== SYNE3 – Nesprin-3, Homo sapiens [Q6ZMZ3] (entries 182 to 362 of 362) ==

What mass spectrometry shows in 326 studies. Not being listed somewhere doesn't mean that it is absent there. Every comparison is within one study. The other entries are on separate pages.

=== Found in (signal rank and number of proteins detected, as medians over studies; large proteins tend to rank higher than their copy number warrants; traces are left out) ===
RC-K8 cells	no. 3600 of 7800 (1 study)
PSN1 cells	no. 3900 of 8900 (1 study)
KYSE-270 cells	no. 3700 of 8300 (1 study)
blood outgrowth endothelial cells	no. 3800 of 8300 (1 study)
HepAD38 cells	no. 2700 of 4400 (1 study)
SW620 cells	no. 3400 of 6800 (3 studies, 2500 to 4300)
HMy2.C1R cells	no. 3600 of 7700 (1 study)
BLM cells	no. 3700 of 7700 (1 study)
SIG-M5 cells	no. 3200 of 5800 (1 study)
meibomian gland carcinoma cells	no. 2600 of 3800 (1 study)
monocyte-derived macrophages	no. 3200 of 5700 (4 studies, 1100 to 3500)
Huh7 cells (Homo sapiens with SARS coronavirus)	no. 3400 of 6500 (1 study)
THP-1 macrophages	no. 3200 of 5500 (5 studies, 1300 to 3400)
thyroid gland	no. 2700 of 4000 (1 study)
SH-SY5Y cells	no. 4000 of 8700 (7 studies, 3000 to 5400)
kidney organoids	no. 2800 of 4200 (1 study)
SK-MEL-28 cells	no. 4500 of 11000 (1 study)
A375 cells	no. 3600 of 6800 (5 studies, 1500 to 4500)
heart left ventricle	no. 3200 of 5500 (1 study)
dermal lymphatic endothelial cells	no. 3000 of 4600 (1 study)
breast tumor	no. 3600 of 6700 (1 study)
WM239A cells	no. 3800 of 7200 (1 study)
BJ-5ta cells	no. 3600 of 6400 (1 study)
WaGa cells (Homo sapiens with Merkel cell polyomavirus)	no. 2900 of 4200 (1 study)
pancreatic tumor	no. 4200 of 8200 (2 studies, 2600 to 5800)
hTERT RPE-1 cells	no. 4100 of 7800 (2 studies, 3700 to 4500)
tumor pericytes	no. 3500 of 5600 (1 study)
OPM-2 cells	no. 4200 of 8100 (1 study)
lymphoma cell lines	no. 4500 of 9100 (1 study)
DKFZ-BT66 cells	no. 3600 of 5700 (1 study)
embryonic stem cells	no. 4600 of 8900 (1 study)
KCNR cells	no. 4600 of 8700 (1 study)
KG-1 cells	no. 3900 of 6000 (1 study)
SU.86.86 cells	no. 4400 of 7900 (1 study)
iPSC-derived microglia	no. 4000 of 6500 (1 study)
luminal progenitor cells	no. 3800 of 5800 (1 study)
hepatic stellate cells	no. 4000 of 6400 (1 study)
IMR-90 cells	no. 4300 of 7500 (1 study)
osteosarcoma cells	no. 4300 of 7100 (1 study)
HCCLM3 cells	no. 3900 of 5800 (1 study)
BE(2)-C cells	no. 4400 of 7400 (1 study)
SK-MEL-147 cells	no. 4600 of 8000 (1 study)
LS1034 cells	no. 4600 of 7900 (1 study)
embryoid bodies	no. 4400 of 7200 (1 study)
Huh7 cells	no. 5200 of 9800 (3 studies, 4600 to 6300)
Kasumi-1 cells	no. 4100 of 5900 (1 study)
MCF7 cells	no. 4800 of 8300 (1 study)
HCT116 cells	no. 5300 of 9900 (2 studies, 4800 to 5800)
K562 cells	no. 4700 of 7600 (2 studies, 4500 to 4800)
HEK293 cells	no. 5000 of 8700 (4 studies, 4100 to 6000)
T47D cells	no. 4500 of 6900 (1 study)
LNCaP cells	no. 4400 of 6300 (1 study)
Huh7 cells (Homo sapiens with MERS coronavirus)	no. 4600 of 6900 (1 study)
MelJuSo cells	no. 4700 of 6700 (1 study)
HT-1080 cells	no. 5400 of 8900 (1 study)
colorectal tumor	no. 5700 of 10000 (1 study)
iPSC-derived cardiomyocytes	no. 5400 of 8800 (2 studies, 3400 to 7400)
prostate cancer organoids	no. 4900 of 7100 (1 study)
HEK293T cells	no. 5400 of 8600 (3 studies, 3000 to 6200)
SK-N-BE(2) cells	no. 5200 of 7600 (1 study)
SNU-C5 cells	no. 5500 of 8000 (1 study)
SNU-C5 cells (Homo sapiens with Escherichia coli)	no. 5900 of 9100 (1 study)
kidney tubular epithelial cells	no. 5900 of 9200 (1 study)
PANC-1 cells	no. 5700 of 8400 (1 study)
D283 Med cells	no. 6300 of 9600 (1 study)

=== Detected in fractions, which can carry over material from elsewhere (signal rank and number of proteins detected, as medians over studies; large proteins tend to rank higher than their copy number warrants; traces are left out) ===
foreskin fibroblasts, nucleus	no. 220 of 4500 (1 study)
fibroblasts, nucleus (Homo sapiens with Murine respirovirus)	no. 340 of 6600 (1 study)
fibroblasts, nucleus	no. 380 of 6600 (1 study)
dermal fibroblasts, extracellular matrix	no. 260 of 1400 (1 study)
iPSC-derived cardiac fibroblast matrix, decellularized extracellular matrix	no. 620 of 5700 (1 study)
RPE1 cells, chromatin	no. 1100 of 4600 (1 study)
fibroblasts, organelles	no. 1700 of 6700 (1 study)

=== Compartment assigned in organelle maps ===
nucleus	NCI-H1975 cells, NCI-H2009 cells, HEK293 cells, SGBS preadipocytes
nucleus, including nucleolus	HCC827 cells, NCI-H322 cells, U251 cells

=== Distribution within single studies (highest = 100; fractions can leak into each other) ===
thyroid cancer cells 100, skin cancer cell lines 97, haematopoietic and lymphoid cancer cell lines 84, biliary tract cancer cell lines 70, down to kidney cancer cell lines 27
BT-549 cells 100, HCC1937 cells 73, HCC1569 cells 69, LCC2 cells 46, down to HCC70 cells 28
MDA-MB-157 cells 100, HCC1143 cells 56, T47D cells 44, HCC38 cells 29, down to MCF7 cells 19
BT-549 cells 100, MDA-MB-231 cells 92, HCC1937 cells 79, SUM185PE cells 57, down to HCC1599 cells 32
Kupffer cells 100, liver sinusoidal endothelial cells 40, hepatic stellate cells 11, hepatocytes 10
foreskin fibroblasts 100, embryoid bodies 15, induced pluripotent stem cells 13
foreskin fibroblasts 100, embryoid bodies 88, embryonic stem cells 34
RS4;11 cells cell surface 100, TOM-1 cells cell surface 33, SUP-B15 cells cell surface 28, BEL-1 cells cell surface 23, down to SEM cells cell surface 18
MOLM-13 cells 100, MV4-11 cells 85, OCI-AML3 cells 84, NB4 cells 81, down to HEL92.1.7 cells 4
COG-LL-402h cells 100, MHH-CALL-3 cells 91, COG-LL-319h cells 88, TALL-104 cells 83, down to 697 cells 27
TT cells 100, KYSE-270 cells 68, SU.86.86 cells 41, COR-L24 cells 1
SNU-387 cells 100, HepG2 cells 41, Huh7 cells 22, HuH-6 cells 21, down to HuH-1 cells 2
LPS141 cells 100, BLM cells 72, Jurkat cells 65, SK-MEL-147 cells 43, down to SK-MEL-2 cells 20
SNU-387 cells 100, HepG2 cells 41, Huh7 cells 22, Huh-6 cells 22, down to HuH-1 cells 2
MCF-12F cells mitochondria 100, T47D cells mitochondria 7, MDA-MB-231 cells mitochondria 1
NOMO-1 cells 100, K562 cells 31, MOLM-16 cells 31
fractions of HEK293T cells: REEP5-positive ER membrane vesicles 100, microsomes 17, whole 7

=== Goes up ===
osteogenic induction for 14 days vs growth medium (day 0), mock control cells — human ASC/TERT1 adipose-derived mesenchymal stem cells carrying an empty vector — 2.7x (n=3)
osteogenic induction for 14 days vs growth medium (day 0), control shRNA cells — human ASC/TERT1 adipose-derived mesenchymal stem cells carrying a control shRNA vector — 2.1x (n=3)
SARS-CoV-2 infection vs mock — primary human brain astrocytes cultured from healthy cortical tissue — 1.4x (n=3)
HIV-1 and SARS-CoV-2 co-infection vs mock — primary human brain astrocytes cultured from healthy cortical tissue — 1.6x (n=3)
SARS-CoV-2 infection (24 h) vs mock — human Calu-3 cells — 1.4x (n=3)
differentiated cells vs stem cells — differentiated epithelial cells of human colon organoids grown in vitro vs stem cells of human colon organoids grown in vitro — 2.1x (n=3)
rosiglitazone vs solvent control — adipocytes differentiated in culture from stromal vascular fraction cells of human subcutaneous adipose tissue — 2.4x (n=7)
embryoid body differentiation vs undifferentiated stem cells — embryoid bodies differentiated from human HS980 embryonic stem cells vs human HS980 embryonic stem cells — 2.6x (n=3)
hypoxia (1% O2, 1 week) vs normoxia (21% O2) — human HEK293 wild-type cells — 1.5x (n=3)
doxycycline-induced AFG3L2 E408Q vs uninduced (DMSO) — human HEK cells with inducible His-tagged AFG3L2 — 1.7x (n=5)
doxycycline-induced SPG7 E409Q vs uninduced (DMSO) — human HEK cells with inducible His-tagged SPG7 — 2.4x (n=5)
PHD2 and GSTP1 double knockout vs control — human HT29 colorectal cancer cells — 2.8x (n=3)
replicative senescent vs proliferative — NP-40-soluble fraction of human IMR90 lung fibroblasts — 2.6x (n=4)
replicative senescent vs proliferative, both ATP-supplemented — NP-40-soluble fraction of human IMR90 lung fibroblasts — quantified only in Senescent ATP (n=4)
induced hepatocytes vs iPSCs, both control — induced hepatocytes differentiated from human iPSCs in culture vs human induced pluripotent stem cells — quantified only in iHep control (n=5)
day 3 of neuronal differentiation vs undifferentiated iPSCs — human KOLF2.1J iPSCs differentiated into neurons in culture — quantified only in day 3 (n=5)
day 7 of neuronal differentiation vs undifferentiated iPSCs — human KOLF2.1J iPSCs differentiated into neurons in culture — quantified only in day 7 (n=5)
HSV-1 (MOI 0.1, 5 days) vs mock infection — human iPSC-derived (KOLF2.1J) neurons differentiated for 21 days — 2.4x (n=3)
day 7 of differentiation vs day 0 iPSCs — human Ff-I01 iPSCs differentiated into hepatocyte-like cells in 2D culture — 3x (n=3)
day 9 of differentiation vs day 0 iPSCs — human Ff-I01 iPSCs differentiated into hepatocyte-like cells in 2D culture — 4.3x (n=3)
day 11 of differentiation vs day 0 iPSCs — human Ff-I01 iPSCs differentiated into hepatocyte-like cells in 2D culture — 6.4x (n=3)
day 13 of differentiation vs day 0 iPSCs — human Ff-I01 iPSCs differentiated into hepatocyte-like cells in 2D culture — 6.6x (n=3); this study has 2 more such comparisons
erdafitinib-resistant vs parental — human JMSU1 bladder cancer cells — 2.1x (n=3)
imatinib-resistant ImR vs parental K562, both drug-free — human K562 chronic myeloid leukemia cells and their imatinib-resistant derivative ImR — 1.8x (n=4)
compound T (48 h) vs DMSO — human LNCaP cells — 2.3x (n=3)
E14 (1 µM, 18 h) vs DMSO — human MM.1S multiple myeloma cells — 3.3x (n=4)
day 10 vs day 1 of differentiation, without IGF1 — primary human myotubes differentiated in culture from skeletal muscle myoblasts in serum-free medium — 2.2x (n=4)
day 10 vs day 1 of differentiation, with IGF1 — primary human myotubes differentiated in culture from skeletal muscle myoblasts in serum-free medium — 2.8x (n=4)
500 nM brequinar (7 days) vs DMSO — human PaTu-8902 pancreatic cancer cells — 1.5x (n=3)
5 uM brequinar (7 days) vs DMSO — human PaTu-8902 pancreatic cancer cells — 1.4x (n=3)
ZNF217 knockout vs wild type — human RC-K8 lymphoma cell clones — 1.3x (n=4)
FT671 vs DMSO, undifferentiated — human SH-SY5Y neuroblastoma cells — 2x (n=3)
2 days after wounding vs 1 day after wounding — full-thickness skin biopsies from leg wounds of healthy older adults — 1.7x (n=14)
SW620 vs SW480 cells — human SW620 colorectal adenocarcinoma cells vs human SW480 colorectal adenocarcinoma cells — 1.4x (n=3)
40 nM bis-HTE-dd-cGAMP for 18 h vs untreated — human THP-1 monocytic cells — 2.1x (n=4)
DON vs untreated — human U937 promonocytic cells — 1.3x (n=3)
DON plus prostratin vs untreated — human U937 promonocytic cells — 1.3x (n=3)
laminar shear stress vs static — human umbilical vein endothelial cells (HUVEC) cultured under flow or static conditions — 2x (n=4)
laminar vs oscillatory shear stress — human umbilical vein endothelial cells (HUVEC) cultured under flow or static conditions — 2x (n=4)

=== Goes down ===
adrenocortical tumour vs normal adrenal tissue — adrenal gland tissue from children — 2.2x (n=32)
EBV infection (2 days) vs uninfected — primary B cells isolated from human peripheral blood and cultured — 1.5x (n=3)
EBV infection (4 days) vs uninfected — primary B cells isolated from human peripheral blood and cultured — 2.1x (n=3)
EBV infection (7 days) vs uninfected — primary B cells isolated from human peripheral blood and cultured — 2.2x (n=3)
EBV infection (14 days) vs uninfected — primary B cells isolated from human peripheral blood and cultured — 2.2x (n=3)
EBV infection (28 days) vs uninfected — primary B cells isolated from human peripheral blood and cultured — 1.9x (n=3)
triple-negative breast tumor vs matched adjacent non-tumor tissue — surgically resected breast tissue from patients with triple-negative breast cancer — 2.1x (n=9)
48 h after BCR stimulation vs before stimulation — primary chronic lymphocytic leukemia B cells from peripheral blood of patients, cultured ex vivo — 1.9x (n=6)
96 h after BCR stimulation vs before stimulation — primary chronic lymphocytic leukemia B cells from peripheral blood of patients, cultured ex vivo — 3.8x (n=6)
orthochromatic stage vs polychromatophilic stage — FACS-sorted erythroid cells from in vitro differentiation of human CD34+ hematopoietic stem and progenitor cells — 1.5x (n=4)
gefitinib-resistant HCC827/GR vs parental HCC827 — human HCC827 lung adenocarcinoma cells — quantified only in HCC827 parental (n=3)
TGFB1 (10 ng/mL, 48 h) vs untreated — human HCCLM3 hepatocellular carcinoma cells — 1.8x (n=3)
10 µM DUBTAC A1 (48 h) vs DMSO — human Huh7 cells — 1.8x (n=3)
Inflachromene (5 days) vs untreated — proliferative early-passage human IMR90 lung fibroblasts — 1.8x (n=3)
day 34 vs day 22 of differentiation — kidney organoids differentiated from human induced pluripotent stem cells — 8.4x (n=3)
M1 macrophages vs monocytes — monocyte-derived myeloid cells from healthy human blood donors vs monocytes from healthy human blood donors — 3.5x (n=3)
M2 macrophages vs monocytes — monocyte-derived myeloid cells from healthy human blood donors vs monocytes from healthy human blood donors — 4.3x (n=3)
TGF-β1 (10 days) vs untreated — human MCF10A cells — 1.4x (n=2)
pomalidomide (24 h) vs DMSO — human MM.1S multiple myeloma cells — 1.5x (n=2)
10 µM TBBPS vs DMSO (4 days) — in vitro differentiated human SGBS adipocytes — 1.5x (n=4)
10 µM TBBPS vs DMSO (8 days) — in vitro differentiated human SGBS adipocytes — 1.5x (n=4)
differentiated vs undifferentiated, wild type — human SH-SY5Y neuroblastoma cells — quantified only in Undiff WT (n=3)
differentiation for 10 days vs undifferentiated, wild type — human SH-SY5Y neuroblastoma cells — 4.5x (n=3)
periprosthetic joint infection vs non-infectious arthroplasty failure — sonicate fluid from arthroplasty components removed at revision surgery from people — 2.6x (n=24)
chronic vs acute stimulation at day 8 — in vitro stimulated primary human T cells — 2.6x (n=3)
PMA-differentiated M0 macrophages vs undifferentiated THP-1 monocytes — PMA-differentiated human THP-1 macrophages vs human THP-1 cells — 1.9x (n=3)
reconditioning with whole blood vs decellularized — tissue-engineered human veins — 1.4x (n=15)

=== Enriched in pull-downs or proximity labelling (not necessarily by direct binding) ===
TurboID-TMEM120A vs TurboID-NES — streptavidin pull-downs from ER membrane fractions of human HEK293T cells treated with oleic acid — 6.1x (n=3)
IRE1α-TurboID vs V5-TurboID control, both with DMSO — streptavidin pull-downs of biotinylated proteins from human HMC-1.2 mast cell leukemia cells expressing IRE1α-TurboID vs streptavidin pull-downs of biotinylated proteins from human HMC-1.2 mast cell leukemia cells expressing V5-TurboID — quantified only in IRE1a DMSO (n=3)
IRE1α-TurboID vs V5-TurboID control, both with tunicamycin — streptavidin pull-downs of biotinylated proteins from human HMC-1.2 mast cell leukemia cells expressing IRE1α-TurboID vs streptavidin pull-downs of biotinylated proteins from human HMC-1.2 mast cell leukemia cells expressing V5-TurboID — 5.6x (n=3)
IRE1β-TurboID vs V5-TurboID control, both with tunicamycin — streptavidin pull-downs of biotinylated proteins from human HMC-1.2 mast cell leukemia cells expressing IRE1β-TurboID vs streptavidin pull-downs of biotinylated proteins from human HMC-1.2 mast cell leukemia cells expressing V5-TurboID — 5.3x (n=3)
IFNAR1-TurboID vs Lyn11-GFP-TurboID, both with IFN-α2 for 20 min — streptavidin pull-downs of biotinylated proteins from human MRC-5/hTERT lung fibroblasts expressing TurboID fusions — quantified only in IFNAR1 20 min (n=3)
IFNAR1-TurboID vs Lyn11-GFP-TurboID, both with IFN-α2 for 60 min — streptavidin pull-downs of biotinylated proteins from human MRC-5/hTERT lung fibroblasts expressing TurboID fusions — quantified only in IFNAR1 60 min (n=3)
CXXC1 pull-down vs IgG control — anti-IgG, anti-CXXC1 and anti-SETD1 immunoprecipitations from human multiple myeloma cells — 7.2x (n=4)
OP-1 probe (10 µM) vs null probe (20 µM) — biotin-azide Neutravidin pull-downs of photo-crosslinked probe-labelled proteins from human SJSA-1 cells — quantified only in OP-1 probe (n=4)
SORL1 pull-down vs IgG control — immunoprecipitates from human THP-1 monocytic cell lysates — 13x (n=2)
Cav-1 pull-down vs IgG isotype control pull-down — anti-Cav-1 pull-downs from human XG-21 myeloma cells vs anti-IgG isotype control pull-downs from human XG-21 myeloma cells — quantified only in Cav-1 IP (n=5)

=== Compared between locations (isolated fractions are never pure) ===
embryonal carcinoma cells vs foreskin fibroblasts — Homo sapiens — quantified only in Fibroblasts (n=3)
primary adipocytes vs stromal vascular fraction — Homo sapiens — 1.9x lower (n=7)
nucleus vs cytosol, resting cells — Homo sapiens CD4+ T cells — 2.6x higher (n=3)
membrane/organelle fraction vs cytosol, resting cells — Homo sapiens CD4+ T cells — 2x higher (n=3)
embryonic stem cells vs foreskin fibroblasts — Homo sapiens — quantified only in Fibroblasts (n=3)
fibroblasts vs iPSCs — Homo sapiens — 6.5x higher (n=3)
foreskin fibroblasts vs HS980 embryonic stem cells — Homo sapiens — 2.9x higher (n=3)
nuclear vs cytoplasmic fraction, mock-infected — Homo sapiens foreskin fibroblasts — 48x higher (n=3)
liver sinusoidal endothelial cells vs hepatocytes — Homo sapiens — 4.2x higher (n=3)
RS4;11 B-ALL cells vs EBV B lymphoblastoid cells — Homo sapiens cell surface — 4.9x higher (n=3)
fibroblast-like synoviocytes vs mesenchymal stromal cells — Homo sapiens — 3.4x higher (n=5)
visceral vs subcutaneous adipose tissue — Homo sapiens — 1.7x lower (n=32)
whole adipose tissue vs stromal vascular fraction — Homo sapiens — 1.6x lower (n=7)

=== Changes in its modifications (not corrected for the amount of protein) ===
S763 phosphorylation (Q6ZMZ3): LB-100 (4 µM, 12 h) vs untreated — human SW-480 colorectal adenocarcinoma cells — 2x higher (n=4)